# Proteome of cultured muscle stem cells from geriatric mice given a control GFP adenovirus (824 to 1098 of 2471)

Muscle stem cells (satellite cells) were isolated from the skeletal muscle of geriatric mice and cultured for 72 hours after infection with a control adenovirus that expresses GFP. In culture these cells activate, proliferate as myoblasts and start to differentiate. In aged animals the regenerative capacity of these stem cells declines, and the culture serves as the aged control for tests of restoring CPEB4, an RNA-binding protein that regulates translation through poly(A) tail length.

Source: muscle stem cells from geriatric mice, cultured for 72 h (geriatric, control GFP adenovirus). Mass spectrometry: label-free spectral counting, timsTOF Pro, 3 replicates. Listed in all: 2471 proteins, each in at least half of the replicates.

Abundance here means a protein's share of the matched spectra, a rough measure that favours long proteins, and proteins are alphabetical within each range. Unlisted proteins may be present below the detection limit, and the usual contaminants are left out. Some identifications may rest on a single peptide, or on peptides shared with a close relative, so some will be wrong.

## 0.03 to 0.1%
Acot7 (Cytosolic acyl coenzyme A thioester hydrolase); Atl3 (Atlastin-3); Bub3 (Mitotic checkpoint protein BUB3); Bzw1 (eIF5-mimic protein 2); Cab39 (Calcium-binding protein 39); Grpel1 (GrpE protein homolog 1, mitochondrial); Hectd1 (E3 ubiquitin-protein ligase HECTD1); Nufip2 (FMR1-interacting protein NUFIP2); Pacsin2 (Protein kinase C and casein kinase substrate in neurons protein 2); Parp1 (Poly [ADP-ribose] polymerase 1); Rangap1 (Ran GTPase-activating protein 1); Srsf1 (Serine/arginine-rich splicing factor 1).

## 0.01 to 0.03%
Aacs (Acetoacetyl-CoA synthetase); Abcc1 (Multidrug resistance-associated protein 1); Acaa1a (3-ketoacyl-CoA thiolase A, peroxisomal); Acaca (Acetyl-CoA carboxylase 1); Aco1 (Cytoplasmic aconitate hydratase); Ak1 (Adenylate kinase isoenzyme 1); Anp32b (Acidic leucine-rich nuclear phosphoprotein 32 family member B); Aoc3/Aoc2 (Amine oxidase [copper-containing] 3); Ap2b1 (AP-2 complex subunit beta); Ap3d1 (AP-3 complex subunit delta-1); Api5 (Apoptosis inhibitor 5); Arf4 (ADP-ribosylation factor 4); Arf5 (ADP-ribosylation factor 5); Arl1 (ADP-ribosylation factor-like protein 1); Atp1b3 (Sodium/potassium-transporting ATPase subunit beta-3); Atp2a1 (Sarcoplasmic/endoplasmic reticulum calcium ATPase 1); Atp2b1 (Plasma membrane calcium-transporting ATPase 1); Atp5mg (ATP synthase F(0) complex subunit g, mitochondrial); Atp5po (ATP synthase peripheral stalk subunit OSCP, mitochondrial); Atrn (Attractin); Atxn2 (Ataxin-2).
Banf1 (Barrier-to-autointegration factor); Bcas2 (Pre-mRNA-splicing factor SPF27); Blmh (Bleomycin hydrolase); Bop1 (Ribosome biogenesis protein BOP1); Bsg (Basigin); Bud31 (Protein BUD31 homolog); Bysl (Bystin); Capzb (F-actin-capping protein subunit beta); Cast (Calpastatin); Cbx5 (Chromobox protein homolog 5); Ccar1 (Cell division cycle and apoptosis regulator protein 1); Cd44 (CD44 antigen); Celf2 (CUGBP Elav-like family member 2); Ces1/Ces1f (Liver carboxylesterase 1); Chmp4b (Charged multivesicular body protein 4b); Chordc1 (Cysteine and histidine-rich domain-containing protein 1); Ckm (Creatine kinase M-type); Clic1 (Chloride intracellular channel protein 1); Cnn2 (Calponin-2); Col5a1 (Collagen alpha-1(V) chain); Cops2 (COP9 signalosome complex subunit 2).
Cops5 (COP9 signalosome complex subunit 5); Copz1 (Coatomer subunit zeta-1); Cpne1 (Copine-1); Csnk2a2 (Casein kinase II subunit alpha'); Csrp1 (Cysteine and glycine-rich protein 1); Cstf3 (Cleavage stimulation factor subunit 3); Ctsb (Cathepsin B); Cul1 (Cullin-1); Cul2 (Cullin-2); Cyb5a (Cytochrome b5); Cyb5r3 (NADH-cytochrome b5 reductase 3); Cyrib (CYFIP-related Rac1 interactor B); Dag1 (Dystroglycan 1); Dap3 (Small ribosomal subunit protein mS29); Dazap1 (DAZ-associated protein 1); Dbt (Lipoamide acyltransferase component of branched-chain alpha-keto acid dehydrogenase complex, mitochondrial); Dcps (m7GpppX diphosphatase); Ddx42 (ATP-dependent RNA helicase DDX42); Dek (Protein DEK); Dglucy (D-glutamate cyclase, mitochondrial); Dhfr (Dihydrofolate reductase).
Dlgap4 (Disks large-associated protein 4); Dnaja3 (DnaJ homolog subfamily A member 3, mitochondrial); Dnajb11 (DnaJ homolog subfamily B member 11); Dock7 (Dedicator of cytokinesis protein 7); Drg2 (Developmentally-regulated GTP-binding protein 2); Dync1i2 (Cytoplasmic dynein 1 intermediate chain 2); E0CYV9 (Uncharacterized protein C4orf54 homolog); Eif2b2 (Translation initiation factor eIF2B subunit beta); Eif2s2 (Eukaryotic translation initiation factor 2 subunit 2); Eif3d (Eukaryotic translation initiation factor 3 subunit D); Eif4e (Eukaryotic translation initiation factor 4E); Elac2 (Zinc phosphodiesterase ELAC protein 2); Elob (Elongin-B); Elovl1 (Very long chain fatty acid elongase 1); Emc1 (ER membrane protein complex subunit 1); Epha2 (Ephrin type-A receptor 2); Esyt2 (Extended synaptotagmin-2); Fabp5 (Fatty acid-binding protein 5); Faf2 (FAS-associated factor 2); Fbl (rRNA 2'-O-methyltransferase fibrillarin); Fen1 (Flap endonuclease 1).
Flii (Protein flightless-1 homolog); Ftl1 (Ferritin light chain 1); Fto (Alpha-ketoglutarate-dependent dioxygenase FTO); G3bp2 (Ras GTPase-activating protein-binding protein 2); Gatd3 (Glutamine amidotransferase-like class 1 domain-containing protein 3, mitochondrial); Gdi1 (Rab GDP dissociation inhibitor alpha); Gfpt1 (Glutamine--fructose-6-phosphate aminotransferase [isomerizing] 1); Gigyf2 (GRB10-interacting GYF protein 2); Glo1 (Lactoylglutathione lyase); Gnb1 (Guanine nucleotide-binding protein G(I)/G(S)/G(T) subunit beta-1); Grsf1 (G-rich sequence factor 1); H1-5 (Histone H1.5); H2ax (Histone H2AX); H6pd (GDH/6PGL endoplasmic bifunctional protein); Hat1 (Histone acetyltransferase type B catalytic subunit); Hdac1 (Histone deacetylase 1); Hk1 (Hexokinase-1); Hnrnph2 (Heterogeneous nuclear ribonucleoprotein H2); Hsbp1 (Heat shock factor-binding protein 1); Hspb8 (Heat shock protein beta-8); Huwe1 (E3 ubiquitin-protein ligase HUWE1).
Inppl1 (Phosphatidylinositol 3,4,5-trisphosphate 5-phosphatase 2); Kif15 (Kinesin-like protein KIF15); Lgals3 (Galectin-3); Lmod2 (Leiomodin-2); Lpin3 (Phosphatidate phosphatase LPIN3); Lrp1 (Prolow-density lipoprotein receptor-related protein 1); Lrrc40 (Leucine-rich repeat-containing protein 40); Lsm7 (U6 snRNA-associated Sm-like protein LSm7); Lsm8 (U6 snRNA-associated Sm-like protein LSm8); Luc7l2 (Putative RNA-binding protein Luc7-like 2); Lyar (Cell growth-regulating nucleolar protein); Map2k4 (Dual specificity mitogen-activated protein kinase kinase 4); Map7d1 (MAP7 domain-containing protein 1); Metap2 (Methionine aminopeptidase 2); Mettl1 (tRNA (guanine-N(7)-)-methyltransferase); Mob1b/Mob1a (MOB kinase activator 1B); Msi2 (RNA-binding protein Musashi homolog 2); Mtdh (Protein LYRIC); Mtrex (Exosome RNA helicase MTR4); Myef2 (Myelin expression factor 2); Myg1 (MYG1 exonuclease).
Myh8 (Myosin-8); Naa25 (N-alpha-acetyltransferase 25, NatB auxiliary subunit); Nampt (Nicotinamide phosphoribosyltransferase); Ncln (BOS complex subunit NCLN); Ndufa9 (NADH dehydrogenase [ubiquinone] 1 alpha subcomplex subunit 9, mitochondrial); Ndufs2 (NADH dehydrogenase [ubiquinone] iron-sulfur protein 2, mitochondrial); Nolc1 (Nucleolar and coiled-body phosphoprotein 1); Nop2 (28S rRNA (cytosine-C(5))-methyltransferase); Nudt5 (ADP-sugar pyrophosphatase); Nup54 (Nuclear pore complex protein Nup54); Nup93 (Nuclear pore complex protein Nup93); Opa1 (Dynamin-like GTPase OPA1, mitochondrial); Pafah1b2 (Platelet-activating factor acetylhydrolase IB subunit alpha2); Pak2 (Serine/threonine-protein kinase PAK 2); Pck2 (Phosphoenolpyruvate carboxykinase [GTP], mitochondrial); Pcna (Proliferating cell nuclear antigen); Pcnp (PEST proteolytic signal-containing nuclear protein); Pcyox1 (Prenylcysteine oxidase 1); Pdcd5 (Programmed cell death protein 5); Pdlim1 (PDZ and LIM domain protein 1); Pds5a (Sister chromatid cohesion protein PDS5 homolog A).
Pea15 (Astrocytic phosphoprotein PEA-15); Peg3 (Paternally-expressed gene 3 protein); Pes1 (Pescadillo homolog); Plod3 (Multifunctional procollagen lysine hydroxylase and glycosyltransferase LH3); Pnn (Pinin); Pnp (Purine nucleoside phosphorylase); Polr2a (DNA-directed RNA polymerase II subunit RPB1); Ppa2 (Inorganic pyrophosphatase 2, mitochondrial); Ppp2r2a (Serine/threonine-protein phosphatase 2A 55 kDa regulatory subunit B alpha isoform); Ppp6r3 (Serine/threonine-protein phosphatase 6 regulatory subunit 3); Prdx3 (Thioredoxin-dependent peroxide reductase, mitochondrial); Prdx4 (Peroxiredoxin-4); Prkar2a (cAMP-dependent protein kinase type II-alpha regulatory subunit); Prmt5 (Protein arginine N-methyltransferase 5); Prpf6 (Pre-mRNA-processing factor 6); Prrc1 (Protein PRRC1); Prrc2b (Protein PRRC2B); Psma7 (Proteasome subunit alpha type-7); Psmb2 (Proteasome subunit beta type-2); Psmb5 (Proteasome subunit beta type-5); Psmd8 (26S proteasome non-ATPase regulatory subunit 8).
Psme3 (Proteasome activator complex subunit 3); Ptbp2 (Polypyrimidine tract-binding protein 2); Ptgr1 (Prostaglandin reductase 1); Purb (Transcriptional regulator protein Pur-beta); Pycr2 (Pyrroline-5-carboxylate reductase 2); Rab10 (Ras-related protein Rab-10); Rab11b (Ras-related protein Rab-11B); Rab14 (Ras-related protein Rab-14); Rab18 (Ras-related protein Rab-18); Rab2a (Ras-related protein Rab-2A); Raly (RNA-binding protein Raly); Ran (GTP-binding nuclear protein Ran); Ranbp1 (Ran-specific GTPase-activating protein); Rap1a/Rap1b (Ras-related protein Rap-1A); Rbbp4 (Histone-binding protein RBBP4); Rbm8a (RNA-binding protein 8A); Rcc1 (Regulator of chromosome condensation); Rcc2 (Protein RCC2); Rexo2 (Oligoribonuclease, mitochondrial); Rnh1 (Ribonuclease inhibitor); Rock2 (Rho-associated protein kinase 2).
Rpa1 (Replication protein A 70 kDa DNA-binding subunit); Rpl14 (Large ribosomal subunit protein eL14); Rpl26 (Large ribosomal subunit protein uL24); Rpl35a (Large ribosomal subunit protein eL33); Rplp1 (Large ribosomal subunit protein P1); Rps23 (Small ribosomal subunit protein uS12); Rps27 (Small ribosomal subunit protein eS27); Rps5 (Small ribosomal subunit protein uS7); Rrp8 (Ribosomal RNA-processing protein 8); Rrp9 (U3 small nucleolar RNA-interacting protein 2); S100a6 (Protein S100-A6); Sacm1l (Phosphatidylinositol-3-phosphatase SAC1); Sar1a (Small COPII coat GTPase SAR1A); Sart1 (U4/U6.U5 tri-snRNP-associated protein 1); Sec23a (Protein transport protein Sec23A); Skp1 (S-phase kinase-associated protein 1); Slc25a12 (Electrogenic aspartate/glutamate antiporter SLC25A12, mitochondrial); Slc25a3 (Solute carrier family 25 member 3); Slc25a4 (ADP/ATP translocase 1); Slirp (SRA stem-loop-interacting RNA-binding protein, mitochondrial); Smc3 (Structural maintenance of chromosomes protein 3).
Snrpa1 (U2 small nuclear ribonucleoprotein A'); Snrpb/Snrpn (Small nuclear ribonucleoprotein-associated protein B); Snrpd1 (Small nuclear ribonucleoprotein Sm D1); Snrpd2 (Small nuclear ribonucleoprotein Sm D2); Snrpd3 (Small nuclear ribonucleoprotein Sm D3); Snx4 (Sorting nexin-4); Snx5 (Sorting nexin-5); Sqstm1 (Sequestosome-1); Srprb (Signal recognition particle receptor subunit beta); Srsf10 (Serine/arginine-rich splicing factor 10); Srsf3 (Serine/arginine-rich splicing factor 3); Ssbp1 (Single-stranded DNA-binding protein, mitochondrial); St13 (Hsc70-interacting protein); Stam (Signal transducing adapter molecule 1); Strn3 (Striatin-3); Stt3a (Dolichyl-diphosphooligosaccharide--protein glycosyltransferase subunit STT3A); Sugt1 (Protein SGT1 homolog); Sun1 (SUN domain-containing protein 1); Supt5h (Transcription elongation factor SPT5); Surf4 (Surfeit locus protein 4); Tcerg1 (Transcription elongation regulator 1).
Timm44 (Mitochondrial import inner membrane translocase subunit TIM44); Tln2 (Talin-2); Tmod3 (Tropomodulin-3); Tmsb10 (Thymosin beta-10); Tomm22 (Mitochondrial import receptor subunit TOM22 homolog); Tomm70 (Mitochondrial import receptor subunit TOM70); Top2a (DNA topoisomerase 2-alpha); Tpm3 (Tropomyosin alpha-3 chain); Trim16 (Tripartite motif-containing protein 16); Trnt1 (CCA tRNA nucleotidyltransferase 1, mitochondrial); Tsr1 (Pre-rRNA-processing protein TSR1 homolog); Tubb3 (Tubulin beta-3 chain); U2surp (U2 snRNP-associated SURP motif-containing protein); Ubp1 (Upstream-binding protein 1); Ubqln1 (Ubiquilin-1); Ugdh (UDP-glucose 6-dehydrogenase); Umps (Uridine 5'-monophosphate synthase); Unc45b (Protein unc-45 homolog B); Uqcr10 (Cytochrome b-c1 complex subunit 9); Uqcrb (Cytochrome b-c1 complex subunit 7); Usp39 (Ubiquitin carboxyl-terminal hydrolase 39).
Usp9x (Ubiquitin carboxyl-terminal hydrolase 9X); Utp15 (U3 small nucleolar RNA-associated protein 15 homolog); Utp3 (Something about silencing protein 10); Vdac2 (Non-selective voltage-gated ion channel VDAC2); Vdac3 (Non-selective voltage-gated ion channel VDAC3); Vwa5a (von Willebrand factor A domain-containing protein 5A); Wdr3 (WD repeat-containing protein 3); Xpnpep1 (Xaa-Pro aminopeptidase 1); Xrcc5 (X-ray repair cross-complementing protein 5); Yars2 (Tyrosine--tRNA ligase, mitochondrial); Zmpste24 (CAAX prenyl protease 1 homolog).